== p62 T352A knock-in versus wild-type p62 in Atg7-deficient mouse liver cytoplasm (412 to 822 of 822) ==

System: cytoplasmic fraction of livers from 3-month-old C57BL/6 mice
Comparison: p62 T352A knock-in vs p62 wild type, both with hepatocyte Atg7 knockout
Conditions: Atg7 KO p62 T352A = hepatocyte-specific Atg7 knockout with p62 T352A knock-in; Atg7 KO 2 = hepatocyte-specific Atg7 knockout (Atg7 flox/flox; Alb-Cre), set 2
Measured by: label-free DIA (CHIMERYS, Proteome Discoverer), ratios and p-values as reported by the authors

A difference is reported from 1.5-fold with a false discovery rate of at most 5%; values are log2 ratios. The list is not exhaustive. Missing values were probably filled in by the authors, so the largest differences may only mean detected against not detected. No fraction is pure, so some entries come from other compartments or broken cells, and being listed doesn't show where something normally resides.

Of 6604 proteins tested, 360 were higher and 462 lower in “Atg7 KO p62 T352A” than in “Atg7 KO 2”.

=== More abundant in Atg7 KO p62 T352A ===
Cpt1a | +1.0, q=3e-05
Sdf2l1 | +1.0, q=0.04
Ptms | +1.0, q=0.003
Apoa5 | +1.0, q=0.0002
Isoc2a | +1.0, q=0.0001
Bdh1 | +1.0, q=0.003
Cobll1 | +1.0, q=0.0004
Snd1 | +1.0, q=3e-05
Acsl1 | +1.0, q=0.001
Gcdh | +1.0, q=3e-06
Abat | +1.0, q=0.001
Gnmt | +1.0, q=0.0001
Dlg1 | +1.0, q=0.001
Hibadh | +1.0, q=0.0002
Slc35a3 | +1.0, q=0.03
Q9CYS6, Uncharacterized protein C2orf72 homolog | +1.0, q=0.004
Vtn | +1.0, q=0.0006
Cyp27a1 | +1.0, q=0.01
Bhmt | +1.0, q=0.0009
Uroc1 | +1.0, q=0.0005
Pdzk1 | +1.0, q=0.007
Lima1 | +1.0, q=0.006
Ahcy | +1.0, q=5e-06
Tubgcp3 | +0.9, q=0.006
Haao | +0.9, q=4e-05
Mmaa | +0.9, q=0.001
Acp5 | +0.9, q=0.03
Asgr1 | +0.9, q=0.0006
Slc25a15 | +0.9, q=0.006
Lrp1 | +0.9, q=0.001
Pid1 | +0.9, q=0.02
Clpx | +0.9, q=1e-05
Mccc2 | +0.9, q=0.0001
Ivd | +0.9, q=0.0001
Selenoo | +0.9, q=4e-06
Iqgap2 | +0.9, q=1e-05
Gulo | +0.9, q=0.03
Mrps35 | +0.9, q=0.04
Tmprss6 | +0.9, q=0.01
Adhfe1 | +0.9, q=0.001
Gchfr | +0.9, q=0.006
Gm2a | +0.9, q=0.04
Adcy9 | +0.9, q=0.03
Abcb8 | +0.9, q=0.007
Mocs1 | +0.9, q=0.0001
Mtarc1 | +0.9, q=0.008
Mccc1 | +0.9, q=0.0001
Fga | +0.9, q=0.02
Gls2 | +0.9, q=0.001
Fgb | +0.9, q=0.004
Slc25a13 | +0.9, q=0.0001
Etfdh | +0.9, q=1e-05
Oxnad1 | +0.9, q=0.0001
Fads2 | +0.9, q=0.003
Phkg2 | +0.9, q=0.008
Spast | +0.9, q=0.001
Mtfr1l | +0.9, q=0.007
Sntb1 | +0.9, q=0.005
Etfrf1 | +0.8, q=0.01
Slc25a45 | +0.8, q=0.04
Mrps14 | +0.8, q=0.02
Acp6 | +0.8, q=0.02
Ak2 | +0.8, q=0.0001
Gda | +0.8, q=0.04
Aldh2 | +0.8, q=9e-06
Ctif | +0.8, q=0.04
Hsd17b10 | +0.8, q=0.003
Endog | +0.8, q=0.003
Lactb | +0.8, q=0.003
Scarb2 | +0.8, q=0.005
Stxbp3 | +0.8, q=0.02
Mmut | +0.8, q=1e-05
Asl | +0.8, q=2e-05
Pnpla8 | +0.8, q=0.002
Hdlbp | +0.8, q=6e-05
Pecr | +0.8, q=0.003
Abcb4 | +0.8, q=0.002
Ptcd3 | +0.8, q=0.04
Mfn2 | +0.8, q=0.002
Tram1 | +0.8, q=0.003
Slc25a22 | +0.8, q=0.02
Slc25a42 | +0.8, q=0.001
Ssr1 | +0.8, q=0.0001
Pcmtd1 | +0.8, q=0.001
Tfr2 | +0.8, q=0.001
Eci2 | +0.8, q=0.0003
Gba1 | +0.8, q=0.01
Mrps17 | +0.8, q=0.002
Mrpl21 | +0.8, q=0.02
Aldh6a1 | +0.8, q=0.0002
Sars2 | +0.8, q=0.001
Ssr3 | +0.7, q=0.001
Fahd1 | +0.7, q=0.0001
Pcca | +0.7, q=3e-05
Adk | +0.7, q=3e-05
Aldh4a1 | +0.7, q=6e-05
Sephs2 | +0.7, q=0.006
Mpst | +0.7, q=6e-05
Them4 | +0.7, q=0.001
Coq8a | +0.7, q=0.03
Hagh | +0.7, q=0.0004
Pccb | +0.7, q=0.0002
Grpel1 | +0.7, q=0.04
Q9D9H8, Mitochondrial protein C2orf69 homolog | +0.7, q=0.05
Gcn1 | +0.7, q=0.03
Gpt | +0.7, q=0.0005
Rpl15 | +0.7, q=0.01
Dhtkd1 | +0.7, q=0.04
Atp5mg | +0.7, q=0.03
Gltpd2 | +0.7, q=0.0009
Taco1 | +0.7, q=0.0004
Dis3l2 | +0.7, q=0.02
Abhd14b | +0.7, q=0.0002
Fn1 | +0.7, q=0.002
Gstz1 | +0.7, q=3e-05
Nherf1 | +0.7, q=0.002
Cyc1 | +0.7, q=0.03
Pipox | +0.7, q=9e-05
Aass | +0.7, q=0.01
Ehd3 | +0.7, q=0.04
Hdhd3 | +0.7, q=0.01
Ttc38 | +0.7, q=0.0003
Srp14 | +0.7, q=0.01
Atp5f1b | +0.7, q=0.05
Sec61a1 | +0.7, q=0.0002
Etfa | +0.7, q=0.0008
Epb41 | +0.7, q=0.002
Ssr4 | +0.7, q=0.0004
Abcf3 | +0.6, q=0.02
Dock4 | +0.6, q=0.03
Glyat | +0.6, q=0.02
Tbl2 | +0.6, q=0.006
Tbrg4 | +0.6, q=0.0007
Rpl8 | +0.6, q=0.002
Naa16 | +0.6, q=0.05
Gpam | +0.6, q=0.02
Mlycd | +0.6, q=0.02
Atp1a1 | +0.6, q=0.002
Etfb | +0.6, q=0.0002
Rplp2 | +0.6, q=0.005
Rab17 | +0.6, q=0.04
Hsd17b11 | +0.6, q=0.03
Aars1 | +0.6, q=3e-05
Msrb2 | +0.6, q=0.03
Rpl18 | +0.6, q=0.0002
Ttc32 | +0.6, q=0.03
Ndrg2 | +0.6, q=0.0003
Ebp | +0.6, q=0.007
Rpl10a | +0.6, q=0.001
Arf6 | +0.6, q=0.0001
Rpl27a | +0.6, q=0.0002
Gcat | +0.6, q=0.02
Fah | +0.6, q=0.0006
Rpl4 | +0.6, q=0.0002
Bcs1l | +0.6, q=0.02

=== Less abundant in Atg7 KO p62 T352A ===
Slc37a2 | -1.3, q=0.02
Rraga | -1.3, q=0.002
Ubqln4 | -1.3, q=0.0001
Crat | -1.3, q=0.02
Prkci | -1.3, q=0.001
Cds2 | -1.3, q=0.007
Ncf4 | -1.3, q=0.02
Ctbs | -1.3, q=0.05
Slc25a17 | -1.3, q=0.03
Pik3ap1 | -1.3, q=0.0008
Ulk1 | -1.3, q=0.05
Slc9a6 | -1.3, q=0.0002
Tmpo | -1.3, q=0.001
Dgkz | -1.3, q=0.009
Pofut1 | -1.3, q=0.002
Chmp4b | -1.3, q=0.01
Tnpo3 | -1.3, q=0.04
Nudt13 | -1.3, q=0.01
Nsfl1c | -1.2, q=9e-06
S100a10 | -1.2, q=0.03
Pir | -1.2, q=5e-05
Anxa4 | -1.2, q=0.02
Wdfy1 | -1.2, q=0.008
Tns3 | -1.2, q=0.05
Clip2 | -1.2, q=0.03
Snx7 | -1.2, q=0.0009
Nagk | -1.2, q=0.0009
Dhrs7 | -1.2, q=0.02
Tmem43 | -1.2, q=0.002
Tor1a | -1.2, q=0.0002
Plekhm2 | -1.2, q=0.03
Txn | -1.2, q=2e-06
Gclm | -1.2, q=4e-06
Abcc3 | -1.2, q=0.0005
Pgrmc1 | -1.2, q=3e-06
Nap1l1 | -1.2, q=0.0003
Map3k5 | -1.2, q=0.03
Limd1 | -1.2, q=0.02
Capn2 | -1.1, q=0.003
Usp25 | -1.1, q=0.005
Nt5c3a | -1.1, q=0.02
Ephx1 | -1.1, q=0.002
Gsto1 | -1.1, q=0.006
Psmd5 | -1.1, q=5e-05
Hpcal1 | -1.1, q=0.02
Gpi | -1.1, q=0.004
Nudt5 | -1.1, q=0.0009
Vbp1 | -1.1, q=0.004
Ptpn2 | -1.1, q=0.02
Aak1 | -1.1, q=0.03
Srsf4 | -1.1, q=0.008
Tbcd | -1.1, q=5e-05
Adss2 | -1.1, q=1e-05
Dnajc10 | -1.1, q=0.04
Psme1 | -1.1, q=0.02
Pip4k2c | -1.1, q=0.04
Mrtfb | -1.1, q=0.04
Mapre3 | -1.1, q=1e-05
Dst | -1.1, q=0.01
Atg4a | -1.1, q=0.01
Amdhd2 | -1.1, q=0.008
Trip6 | -1.1, q=0.02
Pak2 | -1.1, q=0.01
Upp1 | -1.1, q=0.02
Ubac2 | -1.1, q=0.01
Smg8 | -1.1, q=0.01
Yipf4 | -1.0, q=0.0006
Anxa7 | -1.0, q=0.0004
Samd9l | -1.0, q=0.05
Mtmr14 | -1.0, q=0.01
Gbe1 | -1.0, q=0.0001
Atg13 | -1.0, q=0.01
Gars1 | -1.0, q=1e-05
Rnf126 | -1.0, q=0.03
Yrdc | -1.0, q=0.0005
Elp2 | -1.0, q=0.007
Keap1 | -1.0, q=0.006
Scyl1 | -1.0, q=0.002
Sumf2 | -1.0, q=0.003
Bax | -1.0, q=0.004
Tbcel | -1.0, q=6e-05
Colgalt1 | -1.0, q=0.03
Ghdc | -1.0, q=0.04
Raf1 | -1.0, q=0.04
Tradd | -1.0, q=0.01
Zpr1 | -1.0, q=9e-05
Ranbp9 | -1.0, q=0.0004
Gpx4 | -1.0, q=1e-05
Tom1l2 | -1.0, q=0.001
Vcl | -1.0, q=0.006
Map7d1 | -1.0, q=0.009
Dennd4c | -1.0, q=0.02
Asrgl1 | -1.0, q=0.02
RtcA | -1.0, q=0.006
Atp2c1 | -1.0, q=0.01
Spag9 | -0.9, q=0.04
Myo5b | -0.9, q=0.02
Map4 | -0.9, q=0.007
Tbc1d15 | -0.9, q=0.0006
Crbn | -0.9, q=0.02
Tkt | -0.9, q=0.0002
Prmt5 | -0.9, q=2e-05
Agfg1 | -0.9, q=0.02
Ifi35 | -0.9, q=0.009
Syap1 | -0.9, q=0.0001
Ap5z1 | -0.9, q=0.01
Hmgb2 | -0.9, q=0.03
Chmp6 | -0.9, q=0.01
Psme2 | -0.9, q=0.02
Prkar1a | -0.9, q=0.004
Stk4 | -0.9, q=0.007
Mif | -0.9, q=0.0002
Golt1b | -0.9, q=0.0009
Gstm6 | -0.9, q=0.0009
Degs1 | -0.9, q=0.04
Ttc1 | -0.9, q=0.008
Fbxo6 | -0.9, q=0.0007
Nmi | -0.9, q=0.02
Eif6 | -0.9, q=6e-05
Hk1 | -0.9, q=0.03
Rictor | -0.9, q=0.02
Inpp1 | -0.9, q=0.01
Dctn1 | -0.9, q=0.01
Cap1 | -0.9, q=0.03
Pigs | -0.9, q=0.03
Arhgdia | -0.9, q=0.006
Capns1 | -0.9, q=0.003
Chmp7 | -0.9, q=0.01
Pgrmc2 | -0.9, q=5e-05
Arhgap1 | -0.9, q=0.04
Psmd10 | -0.9, q=0.006
Wdr11 | -0.8, q=0.01
Aspg | -0.8, q=0.0003
Gsk3b | -0.8, q=0.002
Ap3s1 | -0.8, q=0.04
Vcpip1 | -0.8, q=0.004
Ppcs | -0.8, q=1e-05
Otud6b | -0.8, q=0.02
Epg5 | -0.8, q=0.002
Bloc1s4 | -0.8, q=0.0004
Fkbp1a | -0.8, q=0.002
Ddc | -0.8, q=0.0002
Igf2r | -0.8, q=0.02
Cog3 | -0.8, q=0.01
Ermp1 | -0.8, q=0.02
Wdr1 | -0.8, q=0.005
Ywhaz | -0.8, q=0.0001
Hacd3 | -0.8, q=0.0002
Ppp4r1 | -0.8, q=0.001
Dync1li1 | -0.8, q=0.008
Setd6 | -0.8, q=0.005
Gla | -0.8, q=0.01
Pgm1 | -0.8, q=2e-05
Lrrfip1 | -0.8, q=0.01
Tdrd7 | -0.8, q=0.009
Lasp1 | -0.8, q=0.01
Tbc1d17 | -0.8, q=0.001
Atox1 | -0.8, q=0.0003
Txndc17 | -0.8, q=0.005
Get4 | -0.8, q=0.002
Prdx1 | -0.8, q=0.0002
Adsl | -0.8, q=0.01
Pfkl | -0.8, q=0.007
Capn1 | -0.8, q=0.01
Lcp1 | -0.8, q=0.002
Pfdn2 | -0.8, q=0.004
Nae1 | -0.8, q=0.001
Ahcyl1 | -0.8, q=1e-05
Nap1l4 | -0.8, q=0.02
Rbpms | -0.8, q=0.02
Txnl1 | -0.8, q=6e-05
Atp6v1d | -0.8, q=0.04
Vta1 | -0.8, q=0.004
Mtap | -0.8, q=0.003
Prkacb | -0.8, q=0.0006
Ttll12 | -0.8, q=0.0005
Ubqln1 | -0.8, q=0.0001
Wnk1 | -0.8, q=0.003
Ubxn6 | -0.8, q=0.01
Adpgk | -0.7, q=0.002
Uba3 | -0.7, q=0.0003
Chmp5 | -0.7, q=0.03
Snx4 | -0.7, q=0.006
Cad | -0.7, q=0.03
Atp6v1c1 | -0.7, q=0.005
Ero1a | -0.7, q=0.0007
Tmem259 | -0.7, q=0.05
Elp1 | -0.7, q=0.004
Rhoa | -0.7, q=0.001
Klc4 | -0.7, q=0.002
Acox2 | -0.7, q=0.02
Naa25 | -0.7, q=0.004
Ipo7 | -0.7, q=0.0004
Casp3 | -0.7, q=0.01
Ethe1 | -0.7, q=0.04
Herc4 | -0.7, q=0.003
Ppp2r2a | -0.7, q=0.004
Aldoa | -0.7, q=0.0002
Psmf1 | -0.7, q=0.01
Gapdh | -0.7, q=0.0001
Gldc | -0.7, q=0.009
Tsg101 | -0.7, q=0.001
Bag6 | -0.7, q=0.003
Hacd2 | -0.7, q=0.003
Ubxn4 | -0.7, q=0.001
Ctu2 | -0.7, q=0.02
Bola2 | -0.7, q=0.005
Oplah | -0.7, q=0.0002
Tmem205 | -0.7, q=0.02
Galnt2 | -0.7, q=0.04
Pepd | -0.7, q=0.004
Aldh1a7 | -0.7, q=0.002
Ipo5 | -0.7, q=0.004
Arfip1 | -0.7, q=0.003
Usp14 | -0.7, q=0.0001
Ngly1 | -0.7, q=0.005
Uba6 | -0.7, q=0.01
Txndc12 | -0.7, q=0.02
Psmb4 | -0.7, q=8e-05
Klhdc4 | -0.7, q=0.03
Pigk | -0.7, q=0.03
Fam91a1 | -0.7, q=0.03
Rtn3 | -0.6, q=0.03
Skp1 | -0.6, q=0.009
Atic | -0.6, q=0.003
Eno1 | -0.6, q=0.002
Smad2 | -0.6, q=0.05
Glrx | -0.6, q=0.04
Usp5 | -0.6, q=0.0001
Pigu | -0.6, q=0.01
Atp6v1a | -0.6, q=0.02
Nt5c | -0.6, q=0.007
Ciao2a | -0.6, q=0.001
Pdxdc1 | -0.6, q=0.03
Appl1 | -0.6, q=0.006
Vkorc1l1 | -0.6, q=0.03
Atl3 | -0.6, q=0.007
Cfl1 | -0.6, q=0.005
Psma1 | -0.6, q=0.004
Impa1 | -0.6, q=0.01
Smyd5 | -0.6, q=0.008
Napg | -0.6, q=0.002
Flnb | -0.6, q=0.01
Pgp | -0.6, q=0.003
Fam114a2 | -0.6, q=0.002
Psma3 | -0.6, q=0.0001
Tmem129 | -0.6, q=0.05
Mat2b | -0.6, q=0.002
Sirt2 | -0.6, q=0.0005
Pef1 | -0.6, q=0.003
Psma7 | -0.6, q=0.0006
Q99KU6, Bombesin receptor-activated protein C6orf89 homolog | -0.6, q=0.007
Galk1 | -0.6, q=0.01
Sec23ip | -0.6, q=0.01
Psmb1 | -0.6, q=0.0003
Tmem38b | -0.6, q=0.02